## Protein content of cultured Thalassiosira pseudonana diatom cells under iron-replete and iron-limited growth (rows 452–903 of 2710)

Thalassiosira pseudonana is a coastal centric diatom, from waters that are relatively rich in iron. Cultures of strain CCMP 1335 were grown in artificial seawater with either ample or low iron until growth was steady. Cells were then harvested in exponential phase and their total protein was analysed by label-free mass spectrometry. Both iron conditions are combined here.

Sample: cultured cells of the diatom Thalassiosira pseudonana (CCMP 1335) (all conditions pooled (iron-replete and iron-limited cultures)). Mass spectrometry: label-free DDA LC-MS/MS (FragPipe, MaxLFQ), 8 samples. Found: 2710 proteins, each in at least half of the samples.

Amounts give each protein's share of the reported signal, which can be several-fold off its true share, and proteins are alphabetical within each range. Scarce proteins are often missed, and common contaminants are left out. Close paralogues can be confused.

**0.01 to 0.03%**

| gene name | description |
| --- | --- |
| acnB | Aconitate hydratase B |
| ARF1 | Adp-ribosylation factor 1 |
| ASDH | aspartate-semialdehyde dehydrogenase |
| ASSY | argininosuccinate synthase |
| BIP3 | Luminal binding protein |
| cdc2 | Cell division control protein, cdc2, cyclin-dependent kinase, cdk1, p34 |
| CHC | Clathrin heavy chain |
| ChlH1 | magnesium chelatase |
| CLPB2 | Member of the clp superfamily, regulatory beta subunit |
| clpC | ATP-binding subunit of Clp protease |
| clpP | ATP-dependent Clp protease proteolytic subunit |
| CLPP6 | ATP-dependent Clp protease proteolytic subunit |
| cob | Cytochrome b |
| COP3 | Coatomer protein subunit beta2 |
| COP5 | Coatomer subunit delta |
| cox1 | Cytochrome c oxidase subunit 1 |
| CYS3 | Cysteine synthase |
| DAD1 | dihydroxy-acid dehydratase |
| DLDH2 | Dihydrolipoyl dehydrogenase |
| DXR1 | 1-deoxy-D-xylulose-5-phosphate reductoisomerase |
| ELO1 | Elongation of fatty acids protein |
| FCP2 | Uncharacterized protein |
| GALE3 | Dual function enzyme: UDP-glucose 4-epimerase |
| GAPD2 | Glyceraldehyde-3-phosphate dehydrogenase |
| GcpE | Gcpe-like protein |
| GDCP | Glycine cleavage system P protein |
| GFA_2 | glutamine--fructose-6-phosphate transaminase (isomerizing) |
| GMD1 | GDP-mannose 4,6-dehydratase |
| groEL | Chaperonin GroEL, chloroplastic |
| HSP70_1 | Heat shock protein belonging to the HSP70 family |
| IDH1 | Isocitrate dehydrogenase (NADP(+)) |
| LAT1_2 | Dihydrolipoamide s-acetyltransferase |
| LAT2 | Dihydrolipoamide acetyltransferase component of pyruvate dehydrogenase complex |
| LEU2 | 3-isopropylmalate dehydratase |
| Lhcr5 | Fucoxanthin chlorophyll a/c light-harvesting protein |
| Lhcx6 | Fucoxanthin chlorophyll a/c protein, LI818 clade |
| LPD | Dihydrolipoyl dehydrogenase |
| MCT1 | [acyl-carrier-protein] S-malonyltransferase |
| MDH1 | Malate dehydrogenase |
| MSA1 | peptide-methionine (S)-S-oxide reductase |
| NDK1 | Nucleoside diphosphate kinase |
| NRT1 | Nitrate/nitrite transporter |
| NRT2 | Nitrate/nitrite transporter |
| NTT1 | ADP,ATP carrier protein |
| pabA | Polyadenylate-binding protein |
| PDHA1 | Pyruvate dehydrogenase |
| PDHB1 | Pyruvate dehydrogenase E1 component subunit beta |
| PEPCK | phosphoenolpyruvate carboxykinase (ATP) |
| PGD1 | 6-phosphogluconate dehydrogenase, decarboxylating |
| PGK5 | Phosphoglycerate kinase |
| PGM2 | Phosphoglucomutase |
| PMM1 | Phosphomannomutase |
| PRS1 | Phosphoribosyl pyrophosphate synthetase |
| PSA3 | Proteasome subunit alpha type |
| PSA5 | Proteasome subunit alpha type |
| psaE | Subunit IV of photosystem I |
| PSB_3 | Proteasome subunit beta |
| PURA | Adenylosuccinate synthetase |
| PYK1 | Pyruvate kinase |
| Rad23 | UV excision repair protein RAD23 |
| risp1 | Cytochrome b-c1 complex subunit Rieske, mitochondrial |
| RK17 | RK17, ribosomal protein 17 50S large ribosomal subunit, chloroplast |
| RL15 | Ribosomal protein L15 |
| RL18 | RL18, ribosomal protein 18, 60S large ribosomal subunit |
| RL19 | Ribosomal protein L19 |
| RL21 | RL21, ribosomal protein 21, 60S large ribosomal subunit |
| RL26 | 50S ribosomal protein L24, chloroplastic |
| RL28 | RL28, ribosomal protein 28 60S large ribosomal subunit |
| RL32 | RL32, ribosomal protein 32 60S large ribosomal subunit |
| RL35A | RL35A, ribosomal protein 35A 60S large ribosomal subunit |
| RPA2_2 | Replication protein A2 |
| RpbY | Probable dna-directed RNA polymerase II 13.6 kDa polypeptide |
| rpl13 | Large ribosomal subunit protein uL13c |
| rpl16 | Large ribosomal subunit protein uL16c |
| rpl2 | Large ribosomal subunit protein uL2c |
| rpl22 | Large ribosomal subunit protein uL22c |
| rpl23 | Large ribosomal subunit protein uL23c |
| rpl3 | Large ribosomal subunit protein uL3c |
| rpl4 | Large ribosomal subunit protein uL4c |
| RPN | 26S proteasome regulatory subunit |
| RPN8 | 26S proteasome regulatory subunit 8 |
| rps10 | Small ribosomal subunit protein uS10c |
| rps11 | Small ribosomal subunit protein uS11c |
| rps13 | Small ribosomal subunit protein uS13c |
| rps16 | Small ribosomal subunit protein bS16c |
| rps18 | Small ribosomal subunit protein bS18c |
| rps19 | Small ribosomal subunit protein uS19c |
| rps20 | Small ribosomal subunit protein bS20c |
| rps3 | Small ribosomal subunit protein uS3c |
| rps4 | Small ribosomal subunit protein uS4c |
| rps5 | Small ribosomal subunit protein uS5c |
| rps9 | Small ribosomal subunit protein uS9c |
| RPT4 | 26S proteasome ATPase regulatory subunit |
| RPT5 | 26S proteasome ATPase regulatory subunit |
| RS1 | RS1, ribosomal protein 1 |
| RS13 | RS13, ribosomal protein 13 40S small ribosomal subunit |
| RS15A | RS15A, ribosomal protein 15 40S small ribosomal subunit |
| RS19 | RS19, ribosomal protein 19 40S small ribosomal subunit |
| RS20 | RS20, ribosomal protein 20 40S small ribosomal subunit |
| RS25 | 40S ribosomal protein S25 |
| RS27 | RS27, ribosomal protein 27 40S small ribosomal subunit |
| SCS1 | Succinate--CoA ligase |
| SELB | Selenocysteine-specific elongation factor SelB |
| SIT2 | Silicon transporter |
| THAOC_06509 | ferredoxin--NADP(+) reductase |
| THAOC_13032 | Uncharacterized protein |
| THAOC_18896 | Adenylate kinase active site lid domain-containing protein |
| THAOC_23816 | PDZ domain-containing protein |
| THAOC_34470 | ABC transporter domain-containing protein |
| THAPSDRAFT_10219 | Rhamnosyl O-methyltransferase |
| THAPSDRAFT_1060 | CENP-V/GFA domain-containing protein |
| THAPSDRAFT_10724 | Uncharacterized protein |
| THAPSDRAFT_11103 | t-SNARE coiled-coil homology domain-containing protein |
| THAPSDRAFT_11175 | Mitofilin |
| THAPSDRAFT_1155 | Uncharacterized protein |
| THAPSDRAFT_11559 | DUF4057 domain-containing protein |
| THAPSDRAFT_11760 | Uncharacterized protein |
| THAPSDRAFT_11822 | Photosynthesis system II assembly factor Ycf48/Hcf136-like domain-containing protein |
| THAPSDRAFT_11868 | STI1 domain-containing protein |
| THAPSDRAFT_12152 | beta-ketoacyl-[acyl-carrier-protein] synthase I |
| THAPSDRAFT_1311 | ENTH domain-containing protein |
| THAPSDRAFT_1376 | Uncharacterized protein |
| THAPSDRAFT_15093 | Carboxypeptidase |
| THAPSDRAFT_1666 | Uncharacterized protein |
| THAPSDRAFT_17002 | AAA+ ATPase domain-containing protein |
| THAPSDRAFT_17349 | Prohibitin |
| THAPSDRAFT_1817 | Uncharacterized protein |
| THAPSDRAFT_1875 | CRAL-TRIO domain-containing protein |
| THAPSDRAFT_1906 | Uncharacterized protein |
| THAPSDRAFT_1909 | Plant like protein |
| THAPSDRAFT_1927 | Peroxin-14 |
| THAPSDRAFT_204 | Cation transport ATPase |
| THAPSDRAFT_20563 | Uncharacterized protein |
| THAPSDRAFT_20570 | Hyaluronan/mRNA-binding protein domain-containing protein |
| THAPSDRAFT_20572 | Uncharacterized protein |
| THAPSDRAFT_20670 | Folate receptor-like domain-containing protein |
| THAPSDRAFT_2078 | Uncharacterized protein |
| THAPSDRAFT_20797 | Methyltransferase type 11 domain-containing protein |
| THAPSDRAFT_20889 | Amino acid transporter transmembrane domain-containing protein |
| THAPSDRAFT_20920 | Peptidase M50 domain-containing protein |
| THAPSDRAFT_20924 | Uncharacterized protein |
| THAPSDRAFT_20933 | Uncharacterized protein |
| THAPSDRAFT_20993 | Heat shock protein HslVU, ATPase |
| THAPSDRAFT_21043 | Uncharacterized protein |
| THAPSDRAFT_21069 | Mitochondrial carrier protein |
| THAPSDRAFT_2107 | Transmembrane protein |
| THAPSDRAFT_21235 | S1 motif domain-containing protein |
| THAPSDRAFT_21260 | Calmodulin |
| THAPSDRAFT_21300 | NAD-dependent epimerase/dehydratase domain-containing protein |
| THAPSDRAFT_21371 | Spermidine synthase |
| THAPSDRAFT_21414 | Uncharacterized protein |
| THAPSDRAFT_21419 | Uncharacterized protein |
| THAPSDRAFT_21475 | Eukaryotic translation initiation factor 3 30 kDa subunit |
| THAPSDRAFT_21482 | NADH-ubiquinone oxidoreductase 21kDa subunit N-terminal domain-containing protein |
| THAPSDRAFT_21491 | Eukaryotic translation initiation factor 3 subunit K |
| THAPSDRAFT_21590 | Calmodulin |
| THAPSDRAFT_21594 | EF-hand domain-containing protein |
| THAPSDRAFT_21599 | NADH dehydrogenase [ubiquinone] 1 alpha subcomplex subunit 12 |
| THAPSDRAFT_2160 | CS domain-containing protein |
| THAPSDRAFT_21640 | EF-hand domain-containing protein |
| THAPSDRAFT_21646 | Uncharacterized protein |
| THAPSDRAFT_21651 | prolyl aminopeptidase |
| THAPSDRAFT_2170 | Uncharacterized protein |
| THAPSDRAFT_21726 | Uncharacterized protein |
| THAPSDRAFT_21757 | PLC-like phosphodiesterase |
| THAPSDRAFT_21813 | Branched-chain-amino-acid transaminase |
| THAPSDRAFT_2184 | Uncharacterized protein |
| THAPSDRAFT_21888 | Uncharacterized protein |
| THAPSDRAFT_21911 | Uncharacterized protein |
| THAPSDRAFT_21965 | Thioredoxin domain-containing protein |
| THAPSDRAFT_22049 | Uncharacterized protein |
| THAPSDRAFT_22096 | SOUL heme-binding protein |
| THAPSDRAFT_22180 | Uncharacterized protein |
| THAPSDRAFT_22428 | Uncharacterized protein |
| THAPSDRAFT_22429 | Uncharacterized protein |
| THAPSDRAFT_22488 | UBL3-like ubiquitin domain-containing protein |
| THAPSDRAFT_22526 | ABC transporter |
| THAPSDRAFT_22527 | Oxidoreductase FAD/NAD(P)-binding domain-containing protein |
| THAPSDRAFT_22546 | Membrane insertase YidC/Oxa/ALB C-terminal domain-containing protein |
| THAPSDRAFT_22579 | Translocation protein SEC62 |
| THAPSDRAFT_22596 | Gamma carbonic anhydrase |
| THAPSDRAFT_22714 | Uncharacterized protein |
| THAPSDRAFT_22763 | ApaG domain-containing protein |
| THAPSDRAFT_22766 | Heat shock protein Hsp90 |
| THAPSDRAFT_22770 | threonine--tRNA ligase |
| THAPSDRAFT_22820 | Choline transporter-like protein |
| THAPSDRAFT_22844 | Choline transporter-like protein |
| THAPSDRAFT_22863 | Peptidase M16C associated domain-containing protein |
| THAPSDRAFT_2291 | Uncharacterized protein |
| THAPSDRAFT_22935 | Uncharacterized protein |
| THAPSDRAFT_23111 | Peptidase M16 N-terminal domain-containing protein |
| THAPSDRAFT_23126 | Uncharacterized protein |
| THAPSDRAFT_23225 | Uncharacterized protein |
| THAPSDRAFT_23278 | GrpE protein homolog |
| THAPSDRAFT_23291 | Amine oxidase |
| THAPSDRAFT_2362 | Uncharacterized protein |
| THAPSDRAFT_23777 | Uncharacterized protein |
| THAPSDRAFT_2386 | Nucleoside-diphosphate kinase |
| THAPSDRAFT_24146 | TOG domain-containing protein |
| THAPSDRAFT_24248 | Carbamoyl-phosphate synthase (glutamine-hydrolyzing) |
| THAPSDRAFT_24325 | SD-repeat containing protein B domain-containing protein |
| THAPSDRAFT_24383 | Uncharacterized protein |
| THAPSDRAFT_24418 | Phytase-like domain-containing protein |
| THAPSDRAFT_24435 | Sodium phosphate cotransporter, Na/Pi cotransport system protein |
| THAPSDRAFT_24501 | indole-3-glycerol-phosphate synthase |
| THAPSDRAFT_24568 | DHHA2 domain-containing protein |
| THAPSDRAFT_24569 | Uncharacterized protein |
| THAPSDRAFT_24572 | Plant heme peroxidase family profile domain-containing protein |
| THAPSDRAFT_2463 | Uncharacterized protein |
| THAPSDRAFT_24631 | Uncharacterized protein |
| THAPSDRAFT_24639 | EH domain-containing protein |
| THAPSDRAFT_24725 | CRAL-TRIO domain-containing protein |
| THAPSDRAFT_24735 | Transmembrane 9 superfamily member |
| THAPSDRAFT_24750 | Uncharacterized protein |
| THAPSDRAFT_24759 | Uncharacterized protein |
| THAPSDRAFT_24862 | Uncharacterized protein |
| THAPSDRAFT_24876 | Rubredoxin-like domain-containing protein |
| THAPSDRAFT_24914 | 20 kDa chaperonin, chloroplastic |
| THAPSDRAFT_24931 | Thioredoxin domain-containing protein |
| THAPSDRAFT_2496 | Methyltransferase |
| THAPSDRAFT_24965 | Uncharacterized protein |
| THAPSDRAFT_25047 | PH domain-containing protein |
| THAPSDRAFT_25051 | GRIP domain-containing protein |
| THAPSDRAFT_25054 | Uncharacterized protein |
| THAPSDRAFT_25062 | PA domain-containing protein |
| THAPSDRAFT_25130 | phosphoglycerate dehydrogenase |
| THAPSDRAFT_25234 | CWF21 domain-containing protein |
| THAPSDRAFT_2526 | DOMON domain-containing protein |
| THAPSDRAFT_25262 | Endoplasmic reticulum transmembrane protein |
| THAPSDRAFT_25264 | Uncharacterized protein |
| THAPSDRAFT_25505 | Uncharacterized protein |
| THAPSDRAFT_25507 | Glycoside hydrolase family 5 domain-containing protein |
| THAPSDRAFT_25553 | EF-hand domain-containing protein |
| THAPSDRAFT_25574 | Uncharacterized protein |
| THAPSDRAFT_256250 | fructose-bisphosphatase |
| THAPSDRAFT_25692 | Uncharacterized protein |
| THAPSDRAFT_25725 | Uncharacterized protein |
| THAPSDRAFT_25831 | PiggyBac transposable element-derived protein 4 C-terminal zinc-ribbon domain-containing protein |
| THAPSDRAFT_25838 | Uncharacterized protein |
| THAPSDRAFT_25861 | Uncharacterized protein |
| THAPSDRAFT_25912 | WSC domain-containing protein |
| THAPSDRAFT_26002 | NADH dehydrogenase |
| THAPSDRAFT_26022 | Mitochondrial import inner membrane translocase subunit tim16 |
| THAPSDRAFT_26031 | Serine hydroxymethyltransferase |
| THAPSDRAFT_261184 | Low molecular weight heat shock protein |
| THAPSDRAFT_261226 | Thylakoid lumenal 17.4 kDa protein, chloroplast |
| THAPSDRAFT_261275 | Uncharacterized protein |
| THAPSDRAFT_26136 | Rab GDP dissociation inhibitor |
| THAPSDRAFT_261381 | Canine-like rab-type small G protein |
| THAPSDRAFT_261387 | ATP synthase mitochondrial F1 complex assembly factor 1 |
| THAPSDRAFT_261689 | Uncharacterized protein |
| THAPSDRAFT_261711 | Sulfotransferase domain-containing protein |
| THAPSDRAFT_262059 | UTP--glucose-1-phosphate uridylyltransferase |
| THAPSDRAFT_262381 | Sm domain-containing protein |
| THAPSDRAFT_262575 | Dihydroorotate dehydrogenase (fumarate) |
| THAPSDRAFT_262849 | Chromate transporter |
| THAPSDRAFT_263658 | GUN4-like domain-containing protein |
| THAPSDRAFT_26366 | Oxoglutarate/malate translocator |
| THAPSDRAFT_2641 | DOMON domain-containing protein |
| THAPSDRAFT_264121 | Glutathione s-transferase |
| THAPSDRAFT_264129 | Metalloprotease |
| THAPSDRAFT_264237 | PABS domain-containing protein |
| THAPSDRAFT_264347 | Nadh-ubiquinone oxidoreductase |
| THAPSDRAFT_26436 | oligopeptidase A |
| THAPSDRAFT_264946 | MI domain-containing protein |
| THAPSDRAFT_2673 | Rieske domain-containing protein |
| THAPSDRAFT_268061 | Uncharacterized protein |
| THAPSDRAFT_268117 | Histone H2A |
| THAPSDRAFT_268500 | Heat shock protein |
| THAPSDRAFT_268610 | Transmembrane 9 superfamily member |
| THAPSDRAFT_268761 | L domain-like protein |
| THAPSDRAFT_268875 | 3-isopropylmalate dehydrogenase |
| THAPSDRAFT_269412 | Alpha-soluble NSF attachment protein |
| THAPSDRAFT_269556 | Dead box family RNA helicase |
| THAPSDRAFT_269557 | NAD(P)-binding domain-containing protein |
| THAPSDRAFT_269704 | Threonine synthase |
| THAPSDRAFT_269764 | Pseudouridine synthase RsuA/RluA-like domain-containing protein |
| THAPSDRAFT_269765 | Psedouridylate synthase |
| THAPSDRAFT_270017 | Fe2OG dioxygenase domain-containing protein |
| THAPSDRAFT_270087 | WD40-repeat protein |
| THAPSDRAFT_270092 | Uncharacterized protein |
| THAPSDRAFT_270136 | acetylornithine transaminase |
| THAPSDRAFT_270221 | Uncharacterized protein |
| THAPSDRAFT_270227 | Plastid division protein FtsZ |
| THAPSDRAFT_270271 | Redoxin domain-containing protein |
| THAPSDRAFT_270281 | protochlorophyllide reductase |
| THAPSDRAFT_270291 | Glutaredoxin domain-containing protein |
| THAPSDRAFT_270321 | 3-oxoacyl-[acyl-carrier-protein] reductase |
| THAPSDRAFT_270338 | Cysteine synthase |
| THAPSDRAFT_270348 | Phosphoglucomutase (alpha-D-glucose-1,6-bisphosphate-dependent) |
| THAPSDRAFT_270373 | Phospholipid/glycerol acyltransferase domain-containing protein |
| THAPSDRAFT_270374 | Thioredoxin domain-containing protein |
| THAPSDRAFT_270378 | Magnesium protoporphyrin IX methyltransferase |
| THAPSDRAFT_2705 | Uncharacterized protein |
| THAPSDRAFT_27273 | Methylenetetrahydrofolate reductase |
| THAPSDRAFT_27618 | 50S ribosomal protein L10 |
| THAPSDRAFT_2779 | Arginine biosynthesis bifunctional protein ArgJ, mitochondrial |
| THAPSDRAFT_27892 | Ornithine aminotransferase |
| THAPSDRAFT_2790 | Phospho-2-dehydro-3-deoxyheptonate aldolase |
| THAPSDRAFT_28544 | 4-hydroxy-tetrahydrodipicolinate reductase |
| THAPSDRAFT_2919 | Transmembrane protein |
| THAPSDRAFT_29314 | Cytosol aminopeptidase domain-containing protein |
| THAPSDRAFT_2946 | UMP-CMP kinase |
| THAPSDRAFT_2974 | Uncharacterized protein |
| THAPSDRAFT_29850 | NADH dehydrogenase [ubiquinone] flavoprotein 1, mitochondrial |
| THAPSDRAFT_3020 | Uncharacterized protein |
| THAPSDRAFT_30971 | MIR domain-containing protein |
| THAPSDRAFT_30976 | peptidylprolyl isomerase |
| THAPSDRAFT_30979 | HIT domain-containing protein |
| THAPSDRAFT_31402 | Uncharacterized protein |
| THAPSDRAFT_3141 | Uncharacterized protein |
| THAPSDRAFT_31446 | 30S ribosomal protein S21 |
| THAPSDRAFT_31809 | Adenylate kinase active site lid domain-containing protein |
| THAPSDRAFT_32022 | Band 7 domain-containing protein |
| THAPSDRAFT_32314 | U6 snRNA-associated Sm-like protein LSm2 |
| THAPSDRAFT_3233 | TPM domain-containing protein |
| THAPSDRAFT_32459 | Uncharacterized protein |
| THAPSDRAFT_3258 | Photosystem II Psb27 protein |
| THAPSDRAFT_32955 | Enoyl reductase (ER) domain-containing protein |
| THAPSDRAFT_33161 | Prokaryotic-type class I peptide chain release factors domain-containing protein |
| THAPSDRAFT_33228 | Syntaxin, epimorphin family |
| THAPSDRAFT_33242 | Receptor expression-enhancing protein |
| THAPSDRAFT_3341 | Uncharacterized protein |
| THAPSDRAFT_33466 | Small multi-drug export protein |
| THAPSDRAFT_3353 | L-lactate dehydrogenase |
| THAPSDRAFT_33780 | Ubiquitin-like domain-containing protein |
| THAPSDRAFT_3438 | Tubulin/FtsZ 2-layer sandwich domain-containing protein |
| THAPSDRAFT_34681 | 3-hydroxyacyl-[acyl-carrier-protein] dehydratase |
| THAPSDRAFT_34739 | NADH dehydrogenase [ubiquinone] 1 beta subcomplex subunit 7 |
| THAPSDRAFT_34838 | Ubiquitin conjugating enzyme |
| THAPSDRAFT_3560 | Uncharacterized protein |
| THAPSDRAFT_35808 | SOUL heme-binding protein |
| THAPSDRAFT_35934 | Cytochrome c-553 |
| THAPSDRAFT_36099 | NifU like N terminal domain, iron |
| THAPSDRAFT_3621 | SAP domain-containing protein |
| THAPSDRAFT_36431 | peptidylprolyl isomerase |
| THAPSDRAFT_37443 | Acireductone dioxygenase |
| THAPSDRAFT_37444 | Sterol-c-methyltransferase |
| THAPSDRAFT_37574 | Peptidyl-prolyl cis-trans isomerase |
| THAPSDRAFT_37576 | Uncharacterized protein |
| THAPSDRAFT_37665 | V-type H+ transporting ATPase |
| THAPSDRAFT_37911 | peptidylprolyl isomerase |
| THAPSDRAFT_38225 | Eukaryotic translation initiation factor 3 subunit F |
| THAPSDRAFT_38800 | Plant heme peroxidase family profile domain-containing protein |
| THAPSDRAFT_3883 | Uncharacterized protein |
| THAPSDRAFT_3884 | Uncharacterized protein |
| THAPSDRAFT_39141 | Rhodanese domain-containing protein |
| THAPSDRAFT_3932 | Mitochondrial carrier protein |
| THAPSDRAFT_39470 | GTP-binding nuclear protein |
| THAPSDRAFT_39497 | Arf-type small G protein |
| THAPSDRAFT_39536 | DNA-directed RNA polymerase subunit |
| THAPSDRAFT_39622 | NAC-A/B domain-containing protein |
| THAPSDRAFT_39666 | CobW C-terminal domain-containing protein |
| THAPSDRAFT_39696 | glutamine--fructose-6-phosphate transaminase (isomerizing) |
| THAPSDRAFT_39841 | ATPase ASNA1 homolog |
| THAPSDRAFT_4026 | Late endosomal/lysosomal adaptor and MAPK and MTOR activator 5 |
| THAPSDRAFT_40323 | Carbamoyl phosphate synthase arginine-specific large chain |
| THAPSDRAFT_40655 | Homoserine dehydrogenase |
| THAPSDRAFT_40713 | Superoxide dismutase |
| THAPSDRAFT_40788 | RmlD-like substrate binding domain-containing protein |
| THAPSDRAFT_40868 | Transmembrane 9 superfamily member |
| THAPSDRAFT_41216 | Electron transfer flavoprotein subunit alpha |
| THAPSDRAFT_4142 | Uncharacterized protein |
| THAPSDRAFT_4160 | dolichyl-diphosphooligosaccharide--protein glycotransferase |
| THAPSDRAFT_42475 | Succinate dehydrogenase [ubiquinone] flavoprotein subunit, mitochondrial |
| THAPSDRAFT_42515 | Atp-dependent RNA helicase |
| THAPSDRAFT_42545 | PA domain-containing protein |
| THAPSDRAFT_42612 | PdxS/SNZ N-terminal domain-containing protein |
| THAPSDRAFT_43120 | Thioredoxin domain-containing protein |
| THAPSDRAFT_43150 | VTC domain-containing protein |
| THAPSDRAFT_4462 | Uncharacterized protein |
| THAPSDRAFT_4536 | Uncharacterized protein |
| THAPSDRAFT_4640 | Excalibur calcium-binding domain-containing protein |
| THAPSDRAFT_4718 | NAD(P)-binding domain-containing protein |
| THAPSDRAFT_4748 | Chlorophyll synthase |
| THAPSDRAFT_4774 | Cytochrome b5 heme-binding domain-containing protein |
| THAPSDRAFT_4875 | pyruvate kinase |
| THAPSDRAFT_5108 | DUF3727 domain-containing protein |
| THAPSDRAFT_5188 | inorganic diphosphatase |
| THAPSDRAFT_5362 | Plastid lipid-associated protein/fibrillin conserved domain-containing protein |
| THAPSDRAFT_5394 | Uncharacterized protein |
| THAPSDRAFT_547 | Dihydrolipoamide acetyltransferase component of pyruvate dehydrogenase complex |
| THAPSDRAFT_5632 | Methyltransferase type 11 domain-containing protein |
| THAPSDRAFT_5686 | RRM domain-containing protein |
| THAPSDRAFT_5967 | Plastid lipid-associated protein/fibrillin conserved domain-containing protein |
| THAPSDRAFT_6089 | Uncharacterized protein |
| THAPSDRAFT_6139 | Uncharacterized protein |
| THAPSDRAFT_6155 | Uncharacterized protein |
| THAPSDRAFT_6522 | Sm protein F |
| THAPSDRAFT_711 | Sodium dependent bile acid symporter |
| THAPSDRAFT_7507 | Plastid lipid-associated protein/fibrillin conserved domain-containing protein |
| THAPSDRAFT_7512 | Uncharacterized protein |
| THAPSDRAFT_7594 | DUF6824 domain-containing protein |
| THAPSDRAFT_7607 | Arsenite methyltransferase |
| THAPSDRAFT_7740 | Uncharacterized protein |
| THAPSDRAFT_7878 | Uncharacterized protein |
| THAPSDRAFT_7957 | Uncharacterized protein |
| THAPSDRAFT_8028 | Uncharacterized protein |
| THAPSDRAFT_8044 | Uncharacterized protein |
| THAPSDRAFT_8063 | NAD(P)-binding protein |
| THAPSDRAFT_8248 | Type III effector HopPmaJ |
| THAPSDRAFT_8355 | Uncharacterized protein |
| THAPSDRAFT_843 | Rab-type small G protein |
| THAPSDRAFT_8571 | Uncharacterized protein |
| THAPSDRAFT_875 | Serine protease |
| THAPSDRAFT_8773 | Uncharacterized protein |
| THAPSDRAFT_887 | Bromo domain-containing protein |
| THAPSDRAFT_8968 | Proteasome activator PA28 C-terminal domain-containing protein |
| THAPSDRAFT_9321 | Small nuclear ribonucleoprotein Sm D3 |
| THAPSDRAFT_9722 | Uncharacterized protein |
| THAPSDRAFT_9880 | SGNH hydrolase-type esterase domain-containing protein |
| THAPSDRAFT_9947 | Leucine-rich repeat-containing N-terminal plant-type domain-containing protein |
| THAPSDRAFT_bd1487 | Pyrroline-5-carboxylate reductase |
| THAPSDRAFT_bd1658 | Calcineurin-like phosphoesterase domain-containing protein |
| THAPSDRAFT_bd1762 | Uncharacterized protein |
| THAPSDRAFT_bd1799 | Uncharacterized protein |
| THAPSDRAFT_bd1880 | Chitin-binding type-3 domain-containing protein |
| THAPSDRAFT_bd208 | Calcium uniporter protein |
| THAPSDRAFT_bd672 | Limiting CO2-inducible protein B/C beta carbonyic anhydrase domain-containing protein |
| THAPSDRAFT_bd719 | Uncharacterized protein |
| THAPS_14106 | Uncharacterized protein |
| THAPS_23330 | Uncharacterized protein |
| THAPS_23341 | Uncharacterized protein |
| THAPS_23356 | glutathione dehydrogenase (ascorbate) |
| THAPS_23378 | Uncharacterized protein |
| THAPS_23393 | STI1 domain-containing protein |
| THAPS_23452 | EF-hand domain-containing protein |
| THAPS_23462 | Uncharacterized protein |
| THAPS_23556 | DUF7495 domain-containing protein |
| THAPS_23593 | Uncharacterized protein |
| THAPS_23606 | CUE domain-containing protein |
| THAPS_25378 | Uncharacterized protein |
| THAPS_25387 | Uncharacterized protein |
| THAPS_25396 | Uncharacterized protein |
| THAPS_25409 | Uncharacterized protein |
| THAPS_263081 | L domain-like protein |
| THAPS_263116 | Rubredoxin, rubredoxin-type Fe4 protein |
| THAPS_269942 | Serine hydroxymethyltransferase |
| THAPS_269968 | Rhodanese domain-containing protein |
| THAPS_270352 | Plastid division protein FtsZ |
| THAPS_35274 | RRM domain-containing protein |
| THAPS_38136 | RRM domain-containing protein |
| THAPS_595 | Eukaryotic translation initiation factor 4C |
| THAPS_6802 | Uncharacterized protein |
| THAPS_6974 | t-SNARE coiled-coil homology domain-containing protein |
| TPP1 | Mitochondrial inner membrane protease subunit |
| Tpt4 | Sugar phosphate transporter domain-containing protein |
| trpAB | Tryptophan synthase |
| Trx-f | Thioredoxin f |
| UGDH1 | UDP-glucose 6-dehydrogenase |
| VAT3 | V-type proton ATPase subunit |
| ycf39 | NmrA-like domain-containing protein |